## Saccharomyces cerevisiae TIF4631 – Eukaryotic initiation factor 4F subunit p150

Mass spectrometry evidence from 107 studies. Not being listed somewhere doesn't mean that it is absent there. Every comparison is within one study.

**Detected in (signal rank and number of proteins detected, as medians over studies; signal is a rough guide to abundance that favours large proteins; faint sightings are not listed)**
cultured cells | no. 440 of 2900 (89 studies, middle half 300 to 550)
colonies | no. 710 of 2500 (1 study)
meiotic cells | no. 930 of 2600 (1 study)

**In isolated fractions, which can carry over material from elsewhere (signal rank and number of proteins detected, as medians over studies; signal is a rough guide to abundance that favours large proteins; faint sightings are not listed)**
cultured cells, crude membranes | no. 89 of 3500 (1 study)
cultured cells, carbonate-washed membranes | no. 220 of 2900 (1 study)
cultured cells, insoluble fraction | no. 240 of 3000 (2 studies, 210 to 260)
cultured cells, polysome fraction F2 (disomes) | no. 140 of 920 (1 study)
cultured cells, 12,000 g pellet | no. 270 of 3600 (1 study)
cultured cells, ribosomes | no. 200 of 1900 (1 study)
cultured cells, 6,000 g pellet | no. 290 of 4000 (1 study)
cultured cells, 78,000 g pellet | no. 250 of 2800 (1 study)
cultured cells, 24,000 g pellet | no. 280 of 3400 (1 study)
cultured cells, polysome fraction F4 | no. 150 of 810 (1 study)
cultured cells, polysome fraction F3 | no. 160 of 840 (1 study)
cultured cells, chromatin | no. 370 of 4300 (2 studies, 350 to 390)
cultured cells, 3,000 g pellet | no. 420 of 3900 (1 study)
cultured cells, size-exclusion fraction 5 (high molecular weight) | no. 170 of 610 (1 study)
cultured cells, vacuoles | no. 320 of 2100 (1 study)
cultured cells, 1,000 g pellet | no. 450 of 3900 (1 study)
cultured cells, size-exclusion fraction 6 (high molecular weight) | no. 170 of 580 (1 study)
cultured cells, ER membranes, Rtn1 immunoisolation | no. 350 of 2300 (1 study)
cultured cells, monosome fraction F1 | no. 230 of 1000 (1 study)
cultured cells, heavy polysome fraction F5 | no. 200 of 680 (1 study)
cultured cells, ER membranes, Elo3 immunoisolation | no. 390 of 2100 (1 study)
cultured cells, soluble fraction | no. 420 of 2200 (4 studies, 240 to 660)
cultured cells, nucleus | no. 530 of 3400 (2 studies, 320 to 740)
cultured cells, cytosol | no. 560 of 2600 (1 study)
cultured cells, mitochondria | no. 730 of 3500 (2 studies, 630 to 830)

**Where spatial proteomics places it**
cytosol | yeast cells

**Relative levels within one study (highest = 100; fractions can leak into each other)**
fractions of cultured cells: whole 100, crude membranes 97, carbonate-washed membranes 67, ER membranes, Rtn1 immunoisolation 55
fractions of cultured cells: 6,000 g pellet 100, 12,000 g pellet 86, 3,000 g pellet 84, 78,000 g pellet 83, down to cytosol 34

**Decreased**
Hsf1 depletion with Msn2/Msn4 deletion vs wild type, at 37 °C for 60 min — Saccharomyces cerevisiae cells — 1.8x (n=3)
0.45 mM H2O2 (15 min) vs untreated, monosome fraction — sucrose gradient fractions of formaldehyde-crosslinked cytoplasmic extracts from Saccharomyces cerevisiae BY4741 cells — 2.3x (n=4)
H2O2 (0.4 mM, 1 h) vs unstressed, eIF4G1-only strain — Saccharomyces cerevisiae homogenic eIF4G1-only strain cells grown in SCD medium — 1.5x (n=4)
heat stress (39 C) vs unstressed — formaldehyde cross-linked total lysate (low-speed clarified) of Saccharomyces cerevisiae cells expressing Myc-tagged Tpk3 — 1.6x (n=3)
2 ug/ml tunicamycin (3 h) vs untreated — whole-cell homogenate of Saccharomyces cerevisiae (strain SSY122) cells grown in SCD medium — 1.5x (n=3)
ethanol vs glucose as carbon source, wild type — Saccharomyces cerevisiae cells — 2.1x (n=4)

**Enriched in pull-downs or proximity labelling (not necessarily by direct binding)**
telomeric DNA bait vs control DNA bait pull-down — pull-downs with DNA baits from soluble protein extracts of wild-type Saccharomyces cerevisiae cells — 2.4x (n=4)
telomeric DNA bait vs control DNA bait pull-down — pull-downs with DNA baits from soluble protein extracts of telomerase-negative (tlc1) Saccharomyces cerevisiae cells at senescence — 2.8x (n=4)
Dhh1-TAP pull-down vs total extract — TAP-tag purifications from Saccharomyces cerevisiae cells vs total protein extract of Saccharomyces cerevisiae cells — 3.6x (n=3)
Pab1-TAP pull-down vs total extract — TAP-tag purifications from Saccharomyces cerevisiae cells vs total protein extract of Saccharomyces cerevisiae cells — 58x (n=3)
Pwp2-GFP pull-down vs GFP alone, both with empty vector — GFP-Trap pull-downs from baker's yeast cells — 2.3x (n=4)
Pwp2-GFP pull-down vs GFP alone, both with b2-DHFR clogger induced — GFP-Trap pull-downs from baker's yeast cells — 2.3x (n=4)

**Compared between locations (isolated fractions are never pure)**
pellet vs supernatant fraction, unstressed — high-speed sedimentation fractions of cross-linked lysate of Saccharomyces cerevisiae cells expressing Myc-tagged Tpk3 — 1.7x lower (n=3)
Elo3-isolated ER membranes vs whole cell lysate — Saccharomyces cerevisiae cells expressing Elo3 bait grown in SCD complete medium — 1.5x lower (n=3)
Rtn1-isolated ER membranes vs whole cell lysate — Saccharomyces cerevisiae cells expressing Rtn1 bait grown in SCD complete medium — 1.4x lower (n=3)

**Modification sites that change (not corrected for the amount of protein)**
S128 phosphorylation (P39935): nitrogen starvation vs exponential growth, wild type — Saccharomyces cerevisiae wild-type cells grown in synthetic dextrose complete medium — 1.8x lower (n=6)
S140 phosphorylation (P39935): 8 days of starvation vs exponential growth, both untreated — Saccharomyces cerevisiae cells grown in SD medium — quantified only in day 8 untreated (n=3)
S163 phosphorylation (P39935): starvation vs exponential growth — Saccharomyces cerevisiae BY4741 cells — quantified only in Exponential (n=2)
S251 phosphorylation (P39935): 8 days of starvation vs exponential growth, both untreated — Saccharomyces cerevisiae cells grown in SD medium — 3.4x higher (n=3)
S502 phosphorylation (P39935): Ppz1 overexpression vs wild type, 240 min in galactose — Saccharomyces cerevisiae BY4741 and GAL1-PPZ1 strain cells grown on raffinose and shifted to galactose — 3.5x higher (n=4)
S502 phosphorylation (P39935): rapamycin for 1 h vs untreated, in npr1 deletion cells — Saccharomyces cerevisiae cells grown in synthetic dextrose complete medium — 10x higher (n=3)
S502 phosphorylation (P39935): 8 days of starvation vs exponential growth, both untreated — Saccharomyces cerevisiae cells grown in SD medium — 2.4x higher (n=3)
S502 phosphorylation (P39935): heat shock vs exponential growth, both untreated — Saccharomyces cerevisiae cells grown in SD medium — 11x higher (n=3)
S502 phosphorylation (P39935): nitrogen starvation vs exponential growth, wild type — Saccharomyces cerevisiae wild-type cells grown in synthetic dextrose complete medium — 8.2x higher (n=6)
S503 phosphorylation (P39935): rim15 deletion vs wild type, both treated with rapamycin for 1 h — Saccharomyces cerevisiae cells grown in synthetic dextrose complete medium — 2x higher (n=3)
S503 phosphorylation (P39935): rapamycin for 1 h vs untreated, in npr1 deletion cells — Saccharomyces cerevisiae cells grown in synthetic dextrose complete medium — 11x higher (n=3)
S503 phosphorylation (P39935): 8 days of starvation vs exponential growth, both untreated — Saccharomyces cerevisiae cells grown in SD medium — 4.7x higher (n=3)
S503 phosphorylation (P39935): heat shock vs exponential growth, both untreated — Saccharomyces cerevisiae cells grown in SD medium — 18x higher (n=3)
S503 phosphorylation (P39935): nitrogen starvation vs exponential growth, wild type — Saccharomyces cerevisiae wild-type cells grown in synthetic dextrose complete medium — 7.9x higher (n=6)
S512 phosphorylation (P39935): rim15 deletion vs wild type, both treated with rapamycin for 1 h — Saccharomyces cerevisiae cells grown in synthetic dextrose complete medium — 2.6x higher (n=3)
S512 phosphorylation (P39935): rapamycin for 1 h vs untreated, in npr1 deletion cells — Saccharomyces cerevisiae cells grown in synthetic dextrose complete medium — 10x higher (n=3)
S512 phosphorylation (P39935): nitrogen starvation vs exponential growth, wild type — Saccharomyces cerevisiae wild-type cells grown in synthetic dextrose complete medium — 9.4x higher (n=6)
S522 phosphorylation (P39935): rapamycin for 1 h vs untreated, in npr1 deletion cells — Saccharomyces cerevisiae cells grown in synthetic dextrose complete medium — 1.9x higher (n=3)
S522 phosphorylation (P39935): nitrogen starvation vs exponential growth, wild type — Saccharomyces cerevisiae wild-type cells grown in synthetic dextrose complete medium — 2.1x higher (n=6)
S525 phosphorylation (P39935): nitrogen starvation vs exponential growth, wild type — Saccharomyces cerevisiae wild-type cells grown in synthetic dextrose complete medium — 3x higher (n=6)
S526 phosphorylation (P39935): rapamycin for 1 h vs untreated, in npr1 deletion cells — Saccharomyces cerevisiae cells grown in synthetic dextrose complete medium — 6.4x higher (n=3)
S526 phosphorylation (P39935): nitrogen starvation vs exponential growth, wild type — Saccharomyces cerevisiae wild-type cells grown in synthetic dextrose complete medium — 4.9x higher (n=6)
S539 phosphorylation (P39935): rapamycin for 1 h vs untreated, in npr1 deletion cells — Saccharomyces cerevisiae cells grown in synthetic dextrose complete medium — 5.7x higher (n=3)
S539 phosphorylation (P39935): nitrogen starvation vs exponential growth, wild type — Saccharomyces cerevisiae wild-type cells grown in synthetic dextrose complete medium — 4x higher (n=6)
S542 phosphorylation (P39935): rapamycin for 1 h vs untreated, in npr1 deletion cells — Saccharomyces cerevisiae cells grown in synthetic dextrose complete medium — 4.4x higher (n=3)
S553 phosphorylation (P39935): rapamycin for 1 h vs untreated, in npr1 deletion cells — Saccharomyces cerevisiae cells grown in synthetic dextrose complete medium — 9x higher (n=3)
S553 phosphorylation (P39935): nitrogen starvation vs exponential growth, wild type — Saccharomyces cerevisiae wild-type cells grown in synthetic dextrose complete medium — 9.5x higher (n=6)
S553 phosphorylation (P39935): starvation vs exponential growth — Saccharomyces cerevisiae BY4741 cells — 3.1x lower (n=2)
S892 phosphorylation (P39935): nitrogen starvation vs exponential growth, wild type — Saccharomyces cerevisiae wild-type cells grown in synthetic dextrose complete medium — 4.4x higher (n=6)
S896 phosphorylation (P39935): nitrogen starvation vs exponential growth, wild type — Saccharomyces cerevisiae wild-type cells grown in synthetic dextrose complete medium — 3.3x higher (n=6)
S908 phosphorylation (P39935): nitrogen starvation vs exponential growth, wild type — Saccharomyces cerevisiae wild-type cells grown in synthetic dextrose complete medium — 3.6x lower (n=6)
S908 phosphorylation (P39935): starvation vs exponential growth — Saccharomyces cerevisiae BY4741 cells — 3.7x higher (n=2)
S916 phosphorylation (P39935): rim15 deletion vs wild type, both treated with rapamycin for 1 h — Saccharomyces cerevisiae cells grown in synthetic dextrose complete medium — 3.3x higher (n=3)
S916 phosphorylation (P39935): rapamycin for 1 h vs untreated, in npr1 deletion cells — Saccharomyces cerevisiae cells grown in synthetic dextrose complete medium — 19x higher (n=3)
S916 phosphorylation (P39935): nitrogen starvation vs exponential growth, wild type — Saccharomyces cerevisiae wild-type cells grown in synthetic dextrose complete medium — 26x higher (n=6)
S916 and/or S920 phosphorylation (P39935): Ppz1 overexpression vs wild type, 240 min in galactose — Saccharomyces cerevisiae BY4741 and GAL1-PPZ1 strain cells grown on raffinose and shifted to galactose — 8.9x higher (n=4)
S920 phosphorylation (P39935): rim15 deletion vs wild type, both treated with rapamycin for 1 h — Saccharomyces cerevisiae cells grown in synthetic dextrose complete medium — 3.3x higher (n=3)
S920 phosphorylation (P39935): nitrogen starvation vs exponential growth, wild type — Saccharomyces cerevisiae wild-type cells grown in synthetic dextrose complete medium — 9x higher (n=6)
S948 phosphorylation (P39935): starvation vs exponential growth — Saccharomyces cerevisiae BY4741 cells — 1.6x lower (n=2)
T181 phosphorylation (P39935): 8 days of starvation vs exponential growth, both untreated — Saccharomyces cerevisiae cells grown in SD medium — 15x higher (n=3)
T181 phosphorylation (P39935): heat shock vs exponential growth, both untreated — Saccharomyces cerevisiae cells grown in SD medium — 5.4x higher (n=3)
T183 phosphorylation (P39935): 8 days of starvation vs exponential growth, both untreated — Saccharomyces cerevisiae cells grown in SD medium — quantified only in day 8 untreated (n=3)
T183 phosphorylation (P39935): heat shock vs exponential growth, both untreated — Saccharomyces cerevisiae cells grown in SD medium — quantified only in heat shock untreated (n=3)
T183 phosphorylation (P39935): starvation vs exponential growth — Saccharomyces cerevisiae BY4741 cells — 11x higher (n=2)
T294 phosphorylation (P39935): rapamycin for 1 h vs untreated, in npr1 deletion cells — Saccharomyces cerevisiae cells grown in synthetic dextrose complete medium — 2.5x higher (n=3)
T294 phosphorylation (P39935): nitrogen starvation vs exponential growth, wild type — Saccharomyces cerevisiae wild-type cells grown in synthetic dextrose complete medium — 1.6x lower (n=6)
T888 phosphorylation (P39935): nitrogen starvation vs exponential growth, wild type — Saccharomyces cerevisiae wild-type cells grown in synthetic dextrose complete medium — 9.3x higher (n=6)